## Zscan20 – Zinc finger and SCAN domain-containing protein 20, Mus musculus [B2KFW1]

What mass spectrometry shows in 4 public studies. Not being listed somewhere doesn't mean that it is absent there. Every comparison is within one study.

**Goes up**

  hippocampus of 10-week-old male mice; CMTR1 conditional knockout (Emx1-Cre) vs wild type: 1.3× (n=4)

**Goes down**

  splenic follicular B cells from mice, sorted and activated in culture with anti-IgM and IL-4 for 24 h; Myc knockout vs control: quantified only in Control (n=3)

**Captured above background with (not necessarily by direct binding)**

  streptavidin pull-downs from mouse embryonic stem cells stably expressing BirA* fusion proteins; BirA*-LSD1 pull-down vs BirA*-NLS, before retinoic acid: quantified only in LSD1 0 h (n=4)
  streptavidin pull-downs from mouse embryonic stem cells stably expressing BirA* fusion proteins; BirA*-LSD1 pull-down vs BirA*-NLS, retinoic acid for 66 h: quantified only in LSD1 66 h (n=4)
  GFP-trap pull-downs from mouse embryonic stem cells carrying inducible TELS1-V5-GFP; TELS1-V5-GFP induced pull-down vs uninduced control pull-down: 1100× (n=2)